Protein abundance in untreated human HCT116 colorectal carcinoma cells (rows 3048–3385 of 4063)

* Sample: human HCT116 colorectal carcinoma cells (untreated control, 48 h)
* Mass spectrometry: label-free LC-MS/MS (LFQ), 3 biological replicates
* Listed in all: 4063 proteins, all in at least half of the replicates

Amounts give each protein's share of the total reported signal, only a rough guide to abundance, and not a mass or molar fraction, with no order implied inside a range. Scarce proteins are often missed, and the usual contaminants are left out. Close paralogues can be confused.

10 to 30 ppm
symbol	description
AAGAB	Alpha- and gamma-adaptin-binding protein p34
ACSF3	Malonate--CoA ligase ACSF3, mitochondrial
ACTR1B	Beta-centractin
ADPGK	ADP-dependent glucokinase
AFF4	AF4/FMR2 family member 4
AKAP13	A-kinase anchor protein 13
ALDH5A1	Succinate-semialdehyde dehydrogenase, mitochondrial
AMDHD2	N-acetylglucosamine-6-phosphate deacetylase
APIP	Methylthioribulose-1-phosphate dehydratase
APOBEC3C	DNA dC->dU-editing enzyme APOBEC-3C
ARMCX3	Armadillo repeat-containing X-linked protein 3
ASAP1	Arf-GAP with SH3 domain, ANK repeat and PH domain-containing protein 1
ASCC1	Activating signal cointegrator 1 complex subunit 1
ATG16L1	Autophagy-related protein 16-1
ATP2C1	Calcium-transporting ATPase type 2C member 1
ATP6V1F	V-type proton ATPase subunit F
ATPAF1	ATP synthase mitochondrial F1 complex assembly factor 1
AUH	Methylglutaconyl-CoA hydratase, mitochondrial
BAZ1A	Bromodomain adjacent to zinc finger domain protein 1A
BMI1	Polycomb complex protein BMI-1
BRCC3	Lys-63-specific deubiquitinase BRCC36
C8orf82	UPF0598 protein C8orf82
CALCOCO2	Calcium-binding and coiled-coil domain-containing protein 2
CASP3	Caspase-3
CCDC22	Coiled-coil domain-containing protein 22
CCDC59	Thyroid transcription factor 1-associated protein 26
CD47	Leukocyte surface antigen CD47
CDC40	Pre-mRNA-processing factor 17
CDC42EP4	Cdc42 effector protein 4
CEP135	Centrosomal protein of 135 kDa
CEPT1	Choline/ethanolaminephosphotransferase 1
CGGBP1	CGG triplet repeat-binding protein 1
CHCHD1	Small ribosomal subunit protein mS37
CHCHD4	Mitochondrial intermembrane space import and assembly protein 40
CHMP1B	Charged multivesicular body protein 1b
CHP1	Calcineurin B homologous protein 1
CHRAC1	Chromatin accessibility complex protein 1
CIAO2A	Cytosolic iron-sulfur assembly component 2A
CLASP2	CLIP-associating protein 2
CMAS	N-acylneuraminate cytidylyltransferase
CMSS1	Protein CMSS1
CMTR1	Cap-specific mRNA (nucleoside-2'-O-)-methyltransferase 1
CNOT2	CCR4-NOT transcription complex subunit 2
COA6	Cytochrome c oxidase assembly factor 6 homolog
COMMD4	COMM domain-containing protein 4
COQ9	Ubiquinone biosynthesis protein COQ9, mitochondrial
CREB1	Cyclic AMP-responsive element-binding protein 1
CSTF2T	Cleavage stimulation factor subunit 2 tau variant
CTDP1	RNA polymerase II subunit A C-terminal domain phosphatase
CTSL	Procathepsin L
CUL4A	Cullin-4A
CUL5	Cullin-5
CYB5R1	NADH-cytochrome b5 reductase 1
CYB5R2	NADH-cytochrome b5 reductase 2
DAXX	Death domain-associated protein 6
DDX51	ATP-dependent RNA helicase DDX51
DEF6	Differentially expressed in FDCP 6 homolog
DGKA	Diacylglycerol kinase alpha
DNAJC17	DnaJ homolog subfamily C member 17
DPP7	Dipeptidyl peptidase 2
DRG2	Developmentally-regulated GTP-binding protein 2
DSN1	Kinetochore-associated protein DSN1 homolog
DTD1	D-aminoacyl-tRNA deacylase 1
DVL2	Segment polarity protein dishevelled homolog DVL-2
EIF1AD	Probable RNA-binding protein EIF1AD
EIF1B	Eukaryotic translation initiation factor 1b
EIF2B1	Translation initiation factor eIF2B subunit alpha
EIF4G3	Eukaryotic translation initiation factor 4 gamma 3
EMC7	Endoplasmic reticulum membrane protein complex subunit 7
EPN2	Epsin-2
ERBIN	Erbin
EXOC5	Exocyst complex component 5
FADD	FAS-associated death domain protein
FAR1	Fatty acyl-CoA reductase 1
FBXO22	F-box only protein 22
FLAD1	FAD synthase
GABARAP/GABARAPL1	Gamma-aminobutyric acid receptor-associated protein
GABARAPL2	Gamma-aminobutyric acid receptor-associated protein-like 2
GABPA	GA-binding protein alpha chain
GALM	Galactose mutarotase
GBA1	Lysosomal acid glucosylceramidase
GGA1	ADP-ribosylation factor-binding protein GGA1
GGA3	ADP-ribosylation factor-binding protein GGA3
GHITM	Growth hormone-inducible transmembrane protein
GIPC1	PDZ domain-containing protein GIPC1
GLYR1	Cytokine-like nuclear factor N-PAC
GNG10/DNAJC25	Guanine nucleotide-binding protein G(I)/G(S)/G(O) subunit gamma-10
GOLT1B	Vesicle transport protein GOT1B
GOSR2	Golgi SNAP receptor complex member 2
GPN1	GPN-loop GTPase 1
GRK2	Beta-adrenergic receptor kinase 1
GSTZ1	Maleylacetoacetate isomerase
GUK1	Guanylate kinase
HAUS6	HAUS augmin-like complex subunit 6
HIKESHI	Protein Hikeshi
HMOX1	Heme oxygenase 1
HSPA13	Heat shock 70 kDa protein 13
INIP	SOSS complex subunit C
INPPL1	Phosphatidylinositol 3,4,5-trisphosphate 5-phosphatase 2
IRF2BP1	Interferon regulatory factor 2-binding protein 1
ITGB5	Integrin beta-5
ITPK1	Inositol-tetrakisphosphate 1-kinase
KDM2A	Lysine-specific demethylase 2A
KIAA1671	Uncharacterized protein KIAA1671
KIF1C	Kinesin-like protein KIF1C
KYAT3	Kynurenine--oxoglutarate transaminase 3
LAMP2	Lysosome-associated membrane glycoprotein 2
LANCL1	Glutathione S-transferase LANCL1
LCMT1	Leucine carboxyl methyltransferase 1
LGMN	Legumain
LIMD1	LIM domain-containing protein 1
LLGL1	Lethal(2) giant larvae protein homolog 1
LMAN2L	VIP36-like protein
LRRC57	Leucine-rich repeat-containing protein 57
LYPLAL1	Lysophospholipase-like protein 1
MARF1	Meiosis regulator and mRNA stability factor 1
MBNL2	Muscleblind-like protein 2
MCRIP1	Mapk-regulated corepressor-interacting protein 1
MED1	Mediator of RNA polymerase II transcription subunit 1
MGMT	Methylated-DNA--protein-cysteine methyltransferase
MGST1	Microsomal glutathione S-transferase 1
MICOS13	MICOS complex subunit MIC13
MICU2	Calcium uptake protein 2, mitochondrial
MID1	E3 ubiquitin-protein ligase Midline-1
MISP	Mitotic interactor and substrate of PLK1
MKLN1	Muskelin
MOB4	MOB-like protein phocein
MPHOSPH8	M-phase phosphoprotein 8
MRFAP1	MORF4 family-associated protein 1
MRGBP	MRG/MORF4L-binding protein
MRPL18	Large ribosomal subunit protein uL18m
MRPL27	Large ribosomal subunit protein bL27m
MRPL30	Large ribosomal subunit protein uL30m
MRPL54	Large ribosomal subunit protein mL54
MRPL55	Large ribosomal subunit protein mL55
MRPS18A	Large ribosomal subunit protein mL66
MRPS6	Small ribosomal subunit protein bS6m
MSI1	RNA-binding protein Musashi homolog 1
MSTO1	Protein misato homolog 1
MTIF2	Translation initiation factor IF-2, mitochondrial
NAA20	N-alpha-acetyltransferase 20
NAB2	NGFI-A-binding protein 2
NADK2	NAD kinase 2, mitochondrial
NAF1	H/ACA ribonucleoprotein complex non-core subunit NAF1
NAGK	N-acetyl-D-glucosamine kinase
NCBP3	Nuclear cap-binding protein subunit 3
NDC80	Kinetochore protein NDC80 homolog
NDUFB6	NADH dehydrogenase [ubiquinone] 1 beta subcomplex subunit 6
NEK9	Serine/threonine-protein kinase Nek9
NPTN	Neuroplastin
NR2C2AP	Nuclear receptor 2C2-associated protein
NUDT15	Nucleotide triphosphate diphosphatase NUDT15
NUDT9	ADP-ribose pyrophosphatase, mitochondrial
NUP85	Nuclear pore complex protein Nup85
ORC2	Origin recognition complex subunit 2
OSBPL3	Oxysterol-binding protein-related protein 3
OSBPL9	Oxysterol-binding protein-related protein 9
OTUD4	OTU domain-containing protein 4
P4HA2	Prolyl 4-hydroxylase subunit alpha-2
PABIR2	PABIR family member 2
PAK1	Serine/threonine-protein kinase PAK 1
PALD1	Paladin
PAXX	Protein PAXX
PCYT1A	Choline-phosphate cytidylyltransferase A
PEX19	Peroxisomal biogenesis factor 19
PHAX	Phosphorylated adapter RNA export protein
PI4K2A	Phosphatidylinositol 4-kinase type 2-alpha
PLAUR	Urokinase plasminogen activator surface receptor
PLCG1	1-phosphatidylinositol 4,5-bisphosphate phosphodiesterase gamma-1
POLB	DNA polymerase beta
POLR2L	DNA-directed RNA polymerases I, II, and III subunit RPABC5
POU2F1	POU domain, class 2, transcription factor 1
PPHLN1	Periphilin-1
PPIG	Peptidyl-prolyl cis-trans isomerase G
PRCP	Lysosomal Pro-X carboxypeptidase
PRKAB1	5'-AMP-activated protein kinase subunit beta-1
PRMT3	Protein arginine N-methyltransferase 3
PTPN2	Tyrosine-protein phosphatase non-receptor type 2
PTRH1	Peptidyl-tRNA hydrolase
PUM2	Pumilio homolog 2
RABEPK	Rab9 effector protein with kelch motifs
RABGAP1	Rab GTPase-activating protein 1
RABL6	Rab-like protein 6
RAD18	E3 ubiquitin-protein ligase RAD18
RAP2B	Ras-related protein Rap-2b
RB1	Retinoblastoma-associated protein
RBFOX2	RNA binding protein fox-1 homolog 2
RNASEH2C	Ribonuclease H2 subunit C
RNF126	E3 ubiquitin-protein ligase RNF126
RPAP1	RNA polymerase II-associated protein 1
RPF1	Ribosome production factor 1
RTF2	Replication termination factor 2
SAR1B	Small COPII coat GTPase SAR1B
SCARB2	Lysosome membrane protein 2
SHCBP1	SHC SH2 domain-binding protein 1
SLC27A4	Long-chain fatty acid transport protein 4
SLC30A1	Proton-coupled zinc antiporter SLC30A1
SLC39A14	Metal cation symporter ZIP14
SLC4A7	Sodium bicarbonate cotransporter 3
SMC6	Structural maintenance of chromosomes protein 6
SMYD5	Protein-lysine N-trimethyltransferase SMYD5
SNF8	Vacuolar-sorting protein SNF8
SNIP1	Smad nuclear-interacting protein 1
SNTB2	Beta-2-syntrophin
SOAT1	Sterol O-acyltransferase 1
SP1	Transcription factor Sp1
SPIN1	Spindlin-1
STIM1	Stromal interaction molecule 1
STK10	Serine/threonine-protein kinase 10
STRN4	Striatin-4
STT3A	Dolichyl-diphosphooligosaccharide--protein glycosyltransferase subunit STT3A
STX3	Syntaxin-3
TANK	TRAF family member-associated NF-kappa-B activator
TAP2	Antigen peptide transporter 2
TDP2	Tyrosyl-DNA phosphodiesterase 2
TELO2	Telomere length regulation protein TEL2 homolog
TEX264	Testis-expressed protein 264
TIA1	Cytotoxic granule associated RNA binding protein TIA1
TIMM10	Mitochondrial import inner membrane translocase subunit Tim10
TMED2	Transmembrane emp24 domain-containing protein 2
TMED5	Transmembrane emp24 domain-containing protein 5
TMEM33	Transmembrane protein 33
TMUB1	Transmembrane and ubiquitin-like domain-containing protein 1
TNIK	TRAF2 and NCK-interacting protein kinase
TOM1L1	TOM1-like protein 1
TP53RK	EKC/KEOPS complex subunit TP53RK
TRADD	Tumor necrosis factor receptor type 1-associated DEATH domain protein
TRIM26	Tripartite motif-containing protein 26
TRIM47	E3 ubiquitin-protein ligase TRIM47
TSPYL1	Testis-specific Y-encoded-like protein 1
TTI2	TELO2-interacting protein 2
UBE2G1	Ubiquitin-conjugating enzyme E2 G1
UBE2R2	Ubiquitin-conjugating enzyme E2 R2
UBE2T	Ubiquitin-conjugating enzyme E2 T
UFSP2	Ufm1-specific protease 2
USP24	Ubiquitin carboxyl-terminal hydrolase 24
VAV2	Guanine nucleotide exchange factor VAV2
VPS51	Vacuolar protein sorting-associated protein 51 homolog
VPS52	Vacuolar protein sorting-associated protein 52 homolog
WAC	WW domain-containing adapter protein with coiled-coil
WDR44	WD repeat-containing protein 44
WIZ	Protein Wiz
YTHDC1	YTH domain-containing protein 1
YTHDF1	YTH domain-containing family protein 1
ZC3H4	Zinc finger CCCH domain-containing protein 4
ZNF57	Zinc finger protein 57

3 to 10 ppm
gene	protein
ABI2	Abl interactor 2
ACY1	Aminoacylase-1
ADD3	Gamma-adducin
ARL1	ADP-ribosylation factor-like protein 1
ATXN7L3B	Ataxin-7-like protein 3B
BET1	BET1 homolog
BIN3	Bridging integrator 3
BPNT2	Golgi-resident adenosine 3',5'-bisphosphate 3'-phosphatase
C11orf68	UPF0696 protein C11orf68
CDK4	Cyclin-dependent kinase 4
DAP	Death-associated protein 1
DENND4C	DENN domain-containing protein 4C
DLGAP5	Disks large-associated protein 5
DNAJB12	DnaJ homolog subfamily B member 12
DNAJB4	DnaJ homolog subfamily B member 4
ECE1	Endothelin-converting enzyme 1
EHMT2	Histone-lysine N-methyltransferase EHMT2
ELP3	Elongator complex protein 3
EMC8	ER membrane protein complex subunit 8
EPB41L1	Band 4.1-like protein 1
ERGIC3	Endoplasmic reticulum-Golgi intermediate compartment protein 3
EXOC1	Exocyst complex component 1
FAH	Fumarylacetoacetase
FAM107B	Protein FAM107B
FXN	Frataxin, mitochondrial
GINS2	DNA replication complex GINS protein PSF2
GLA	Alpha-galactosidase A
GLE1	mRNA export factor GLE1
GNPDA2	Glucosamine-6-phosphate deaminase 2
GPX8	Probable glutathione peroxidase 8
HARS2	Histidine--tRNA ligase, mitochondrial
HERC4	Probable E3 ubiquitin-protein ligase HERC4
HMGN5	High mobility group nucleosome-binding domain-containing protein 5
IRF3	Interferon regulatory factor 3
KCMF1	E3 ubiquitin-protein ligase KCMF1
KIF3A	Kinesin-like protein KIF3A
KPNA1	Importin subunit alpha-5
LEMD2	LEM domain-containing protein 2
LZIC	Protein LZIC
MECR	Enoyl-[acyl-carrier-protein] reductase, mitochondrial
MFF	Mitochondrial fission factor
MRE11	Double-strand break repair protein MRE11
MRPS12	Small ribosomal subunit protein uS12m
MRPS15	Small ribosomal subunit protein uS15m
MYLK	Myosin light chain kinase, smooth muscle
NCAPG2	Condensin-2 complex subunit G2
NDUFB7	NADH dehydrogenase [ubiquinone] 1 beta subcomplex subunit 7
NOL8	Nucleolar protein 8
NT5DC3	5'-nucleotidase domain-containing protein 3
NUB1	NEDD8 ultimate buster 1
ORC3	Origin recognition complex subunit 3
OSBPL11	Oxysterol-binding protein-related protein 11
PARVA	Alpha-parvin
PCID2	PCI domain-containing protein 2
PDXP	Chronophin
PHIP	PH-interacting protein
PLBD2	Putative phospholipase B-like 2
PLD3	5'-3' exonuclease PLD3
POLR2J	DNA-directed RNA polymerase II subunit RPB11-a
PPP4R3A	Serine/threonine-protein phosphatase 4 regulatory subunit 3A
PRRC2B	Protein PRRC2B
PTRHD1	Putative peptidyl-tRNA hydrolase PTRHD1
PVR	Poliovirus receptor
RASA2	Ras GTPase-activating protein 2
RBM4B	RNA-binding protein 4B
SAMD4B	Protein Smaug homolog 2
SBNO1	Protein strawberry notch homolog 1
SHC1	SHC-transforming protein 1
SIRT1	NAD-dependent protein deacetylase sirtuin-1
SLC7A1	High affinity cationic amino acid transporter 1
SPRYD7	SPRY domain-containing protein 7
SRSF4	Serine/arginine-rich splicing factor 4
SS18	Protein SSXT
STRIP1	Striatin-interacting protein 1
SURF6	Surfeit locus protein 6
TAF9	Transcription initiation factor TFIID subunit 9
TFB1M	Dimethyladenosine transferase 1, mitochondrial
THOC6	THO complex subunit 6
TIMMDC1	Complex I assembly factor TIMMDC1, mitochondrial
TMCO1	Calcium load-activated calcium channel
TMED1	Transmembrane emp24 domain-containing protein 1
TMEM256	Transmembrane protein 256
TOR1B	Torsin-1B
TRAF2	TNF receptor-associated factor 2
TSC2	Tuberin
TSEN34	tRNA-splicing endonuclease subunit Sen34
USP8	Ubiquitin carboxyl-terminal hydrolase 8
UTP11	Probable U3 small nucleolar RNA-associated protein 11
WNK1	Serine/threonine-protein kinase WNK1
ZC3HC1	Zinc finger C3HC-type protein 1
ZNF280C	Zinc finger protein 280C
ZNF598	E3 ubiquitin-protein ligase ZNF598